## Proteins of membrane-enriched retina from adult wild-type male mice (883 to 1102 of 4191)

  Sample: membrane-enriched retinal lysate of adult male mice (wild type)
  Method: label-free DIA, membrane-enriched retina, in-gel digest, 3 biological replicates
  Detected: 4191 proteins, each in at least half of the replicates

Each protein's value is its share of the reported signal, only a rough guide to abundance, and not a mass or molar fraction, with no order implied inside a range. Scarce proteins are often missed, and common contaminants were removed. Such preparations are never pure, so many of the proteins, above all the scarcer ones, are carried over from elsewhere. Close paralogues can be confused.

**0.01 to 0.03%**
  Aars1 (Alanine--tRNA ligase, cytoplasmic)
  Abhd10 (Palmitoyl-protein thioesterase ABHD10, mitochondrial)
  Abhd16a (Phosphatidylserine lipase ABHD16A)
  Abtb3 (Ankyrin repeat- and BTB/POZ domain-containing protein 3)
  Acad8 (Isobutyryl-CoA dehydrogenase, mitochondrial)
  Acadl (Long-chain specific acyl-CoA dehydrogenase, mitochondrial)
  Acsl4 (Long-chain-fatty-acid--CoA ligase 4)
  Acta2 (Actin, aortic smooth muscle)
  Actn4 (Alpha-actinin-4)
  Actr2 (Actin-related protein 2)
  Add2 (Beta-adducin)
  Adk (Adenosine kinase)
  Adpgk (ADP-dependent glucokinase)
  Ak4 (Adenylate kinase 4, mitochondrial)
  Akr1a1 (Aldo-keto reductase family 1 member A1)
  Aldh1l1 (Cytosolic 10-formyltetrahydrofolate dehydrogenase)
  Ampd2 (AMP deaminase 2)
  Ank3 (Ankyrin-3)
  Ap3b2 (AP-3 complex subunit beta-2)
  Ap3m2 (AP-3 complex subunit mu-2)
  Apoe (Apolipoprotein E)
  Apool (MICOS complex subunit Mic27)
  Arl8a (ADP-ribosylation factor-like protein 8A)
  Arpc1a (Actin-related protein 2/3 complex subunit 1A)
  Arpc3 (Actin-related protein 2/3 complex subunit 3)
  Arpc4 (Actin-related protein 2/3 complex subunit 4)
  Arr3 (Arrestin-C)
  B3gat3 (Galactosylgalactosylxylosylprotein 3-beta-glucuronosyltransferase 3)
  Bag6 (Large proline-rich protein BAG6)
  Bbs4 (BBSome complex member BBS4)
  Bin1 (Myc box-dependent-interacting protein 1)
  Bub3 (Mitotic checkpoint protein BUB3)
  Cacna2d1 (Voltage-dependent calcium channel subunit alpha-2/delta-1)
  Camk2g (Calcium/calmodulin-dependent protein kinase type II subunit gamma)
  Cap1 (Adenylyl cyclase-associated protein 1)
  Ccar1 (Cell division cycle and apoptosis regulator protein 1)
  Cd47 (Leukocyte surface antigen CD47)
  Cdh2 (Cadherin-2)
  Cdhr1 (Cadherin-related family member 1)
  Cdhr2 (Cadherin-related family member 2)
  Cfl1 (Cofilin-1)
  Ckap5 (Cytoskeleton-associated protein 5)
  Clta (Clathrin light chain A)
  Cndp2 (Cytosolic non-specific dipeptidase)
  Cnot1 (CCR4-NOT transcription complex subunit 1)
  Cntnap1 (Contactin-associated protein 1)
  Copb1 (Coatomer subunit beta)
  Copg1 (Coatomer subunit gamma-1)
  Copg2 (Coatomer subunit gamma-2)
  Cox6b1 (Cytochrome c oxidase subunit 6B1)
  Cryab (Alpha-crystallin B chain)
  Crym (Ketimine reductase mu-crystallin)
  Csnk1a1 (Casein kinase I isoform alpha)
  Ctnnd1 (Catenin delta-1)
  Cyld (Ubiquitin carboxyl-terminal hydrolase CYLD)
  Ddt (D-dopachrome decarboxylase)
  Ddx21 (Nucleolar RNA helicase 2)
  Ddx46 (Probable ATP-dependent RNA helicase DDX46)
  Dgke (Diacylglycerol kinase epsilon)
  Dnm1l (Dynamin-1-like protein)
  Dync1li1 (Cytoplasmic dynein 1 light intermediate chain 1)
  Eci1 (Enoyl-CoA delta isomerase 1, mitochondrial)
  Eif3c (Eukaryotic translation initiation factor 3 subunit C)
  Eif3h (Eukaryotic translation initiation factor 3 subunit H)
  Eif3i (Eukaryotic translation initiation factor 3 subunit I)
  Elavl2 (ELAV-like protein 2)
  Elavl3 (ELAV-like protein 3)
  Emc1 (ER membrane protein complex subunit 1)
  Eps15l1 (Epidermal growth factor receptor substrate 15-like 1)
  Erp29 (Endoplasmic reticulum resident protein 29)
  Esyt1 (Extended synaptotagmin-1)
  Exog (Nuclease EXOG, mitochondrial)
  Fbxo2 (F-box only protein 2)
  Fech (Ferrochelatase, mitochondrial)
  Fkbp3 (Peptidyl-prolyl cis-trans isomerase FKBP3)
  Flywch1 (FLYWCH-type zinc finger-containing protein 1)
  Fth1 (Ferritin heavy chain)
  Fxr2 (RNA-binding protein FXR2)
  Gabra1 (Gamma-aminobutyric acid receptor subunit alpha-1)
  Gars1 (Glycine--tRNA ligase)
  Gcn1 (Stalled ribosome sensor GCN1)
  Gde1 (Glycerophosphodiester phosphodiesterase 1)
  Get3 (ATPase GET3)
  Ghitm (Growth hormone-inducible transmembrane protein)
  Glg1 (Golgi apparatus protein 1)
  Gngt1 (Guanine nucleotide-binding protein G(T) subunit gamma-T1)
  Golga5 (Golgin subfamily A member 5)
  Gprin1 (G protein-regulated inducer of neurite outgrowth 1)
  Grpel1 (GrpE protein homolog 1, mitochondrial)
  Gsn (Gelsolin)
  Gtpbp4 (GTP-binding protein 4)
  Hba (Hemoglobin subunit alpha)
  Hcn1 (Potassium/sodium hyperpolarization-activated cyclic nucleotide-gated channel 1)
  Hkdc1 (Hexokinase HKDC1)
  Hnrnph2 (Heterogeneous nuclear ribonucleoprotein H2)
  Hsd17b10 (3-hydroxyacyl-CoA dehydrogenase type-2)
  Hsd17b8 ((3R)-3-hydroxyacyl-CoA dehydrogenase)
  Ide (Insulin-degrading enzyme)
  Impa1 (Inositol monophosphatase 1)
  Impdh2 (Inosine-5'-monophosphate dehydrogenase 2)
  Itpr3 (Inositol 1,4,5-trisphosphate-gated calcium channel ITPR3)
  Kcnj14 (ATP-sensitive inward rectifier potassium channel 14)
  L1cam (Neural cell adhesion molecule L1)
  Las1l (Ribosomal biogenesis protein LAS1L)
  Lrit1 (Leucine-rich repeat, immunoglobulin-like domain and transmembrane domain-containing protein 1)
  Lrp2 (Low-density lipoprotein receptor-related protein 2)
  Lrrc59 (Leucine-rich repeat-containing protein 59)
  Maoa (Amine oxidase [flavin-containing] A)
  Map1lc3b (Microtubule-associated protein 1 light chain 3 beta)
  Mgll (Monoglyceride lipase)
  Micu3 (Calcium uptake protein 3, mitochondrial)
  Mmut (Methylmalonyl-CoA mutase, mitochondrial)
  Mpc1 (Mitochondrial pyruvate carrier 1)
  Mpp4 (MAGUK p55 subfamily member 4)
  Mtfp1 (Mitochondrial fission process protein 1)
  Mthfd1l (Monofunctional C1-tetrahydrofolate synthase, mitochondrial)
  Nars1 (Asparagine--tRNA ligase, cytoplasmic)
  Ncam2 (Neural cell adhesion molecule 2)
  Ndrg3 (Protein NDRG3)
  Ndufb5 (NADH dehydrogenase [ubiquinone] 1 beta subcomplex subunit 5, mitochondrial)
  Ndufb6 (NADH dehydrogenase [ubiquinone] 1 beta subcomplex subunit 6)
  Ndufs7 (NADH dehydrogenase [ubiquinone] iron-sulfur protein 7, mitochondrial)
  Nectin1 (Nectin-1)
  Negr1 (Neuronal growth regulator 1)
  Nop56 (Nucleolar protein 56)
  Nop58 (Nucleolar protein 58)
  Npm1 (Nucleophosmin)
  Oplah (5-oxoprolinase)
  Pabpn1 (Polyadenylate-binding protein 2)
  Pafah1b1 (Platelet-activating factor acetylhydrolase IB subunit beta)
  Paip1 (Polyadenylate-binding protein-interacting protein 1)
  Paxbp1 (PAX3- and PAX7-binding protein 1)
  Pdc (Phosducin)
  Pdxk (Pyridoxal kinase)
  Pfas (Phosphoribosylformylglycinamidine synthase)
  Pgam5 (Serine/threonine-protein phosphatase PGAM5, mitochondrial)
  Pgd (6-phosphogluconate dehydrogenase, decarboxylating)
  Pgrmc2 (Membrane-associated progesterone receptor component 2)
  Pi4ka (Phosphatidylinositol 4-kinase alpha)
  Pnpla8 (Calcium-independent phospholipase A2-gamma)
  Ppib (Peptidyl-prolyl cis-trans isomerase B)
  Ppm1h (Protein phosphatase 1H)
  Praf2 (PRA1 family protein 2)
  Prep (Prolyl endopeptidase)
  Prkar1a (cAMP-dependent protein kinase type I-alpha regulatory subunit)
  Prpf31 (U4/U6 small nuclear ribonucleoprotein Prp31)
  Psma5 (Proteasome subunit alpha type-5)
  Psmb3 (Proteasome subunit beta type-3)
  Psmb5 (Proteasome subunit beta type-5)
  Psmc2 (26S proteasome regulatory subunit 7)
  Psmc6 (26S proteasome regulatory subunit 10B)
  Ptbp1 (Polypyrimidine tract-binding protein 1)
  Ptpra (Receptor-type tyrosine-protein phosphatase alpha)
  Ptprd (Receptor-type tyrosine-protein phosphatase delta)
  Qars1 (Glutamine--tRNA ligase)
  Qdpr (Dihydropteridine reductase)
  Rab33b (Ras-related protein Rab-33B)
  Rab5b (Ras-related protein Rab-5B)
  Rars2 (Probable arginine--tRNA ligase, mitochondrial)
  Rbfox1 (RNA binding protein fox-1 homolog 1)
  Rer1 (Protein RER1)
  Rogdi (Protein rogdi homolog)
  Rph3a (Rabphilin-3A)
  Rpl17 (Large ribosomal subunit protein uL22)
  Rpl21 (Large ribosomal subunit protein eL21)
  Rpl24 (Large ribosomal subunit protein eL24)
  Rpl26 (Large ribosomal subunit protein uL24)
  Rpl28 (Large ribosomal subunit protein eL28)
  Rpl9 (Large ribosomal subunit protein uL6)
  Rps12 (Small ribosomal subunit protein eS12)
  Rps15a (Small ribosomal subunit protein uS8)
  Rps21 (Small ribosomal subunit protein eS21)
  Rps28 (Small ribosomal subunit protein eS28)
  Rps7 (Small ribosomal subunit protein eS7)
  Ruvbl1 (RuvB-like 1)
  Scarb2 (Lysosome membrane protein 2)
  Scgn (Secretagogin)
  Sdr39u1 (Epimerase family protein SDR39U1)
  Septin6 (Septin-6)
  Septin8 (Septin-8)
  Sirpa (Tyrosine-protein phosphatase non-receptor type substrate 1)
  Slc24a4 (Sodium/potassium/calcium exchanger 4)
  Slc25a1 (Tricarboxylate transport protein, mitochondrial)
  Slc25a25 (Mitochondrial adenyl nucleotide antiporter SLC25A25)
  Slc30a9 (Proton-coupled zinc antiporter SLC30A9, mitochondrial)
  Slc6a6 (Sodium- and chloride-dependent taurine transporter)
  Slc8a3 (Sodium/calcium exchanger 3)
  Snrpb2 (U2 small nuclear ribonucleoprotein B'')
  Snrpd1 (Small nuclear ribonucleoprotein Sm D1)
  Sntb1 (Beta-1-syntrophin)
  Snx27 (Sorting nexin-27)
  Spr (Sepiapterin reductase)
  Src (Proto-oncogene tyrosine-protein kinase Src)
  Srrt (Serrate RNA effector molecule homolog)
  Ssr1 (Translocon-associated protein subunit alpha)
  Stip1 (Stress-induced-phosphoprotein 1)
  Stx12 (Syntaxin-12)
  Stxbp3 (Syntaxin-binding protein 3)
  Syn2 (Synapsin-2)
  Tars2 (Threonine--tRNA ligase, mitochondrial)
  Tcerg1 (Transcription elongation regulator 1)
  Tf (Serotransferrin)
  Timm50 (Mitochondrial import inner membrane translocase subunit TIM50)
  Tm9sf2 (Transmembrane 9 superfamily member 2)
  Tmed4 (Transmembrane emp24 domain-containing protein 4)
  Tmem11 (Transmembrane protein 11, mitochondrial)
  Tmem33 (Transmembrane protein 33)
  Tnfaip3 (Tumor necrosis factor alpha-induced protein 3)
  Tra2a (Transformer-2 protein homolog alpha)
  Tra2b (Transformer-2 protein homolog beta)
  Trappc9 (Trafficking protein particle complex subunit 9)
  Trim28 (Transcription intermediary factor 1-beta)
  Tusc3 (Dolichyl-diphosphooligosaccharide--protein glycosyltransferase subunit TUSC3)
  U2surp (U2 snRNP-associated SURP motif-containing protein)
  Ubr4 (E3 ubiquitin-protein ligase UBR4)
  Unc119 (Protein unc-119 homolog A)
  Uqcrb (Cytochrome b-c1 complex subunit 7)
  Uso1 (General vesicular transport factor p115)
  Vars1 (Valine--tRNA ligase)
  Vps45 (Vacuolar protein sorting-associated protein 45)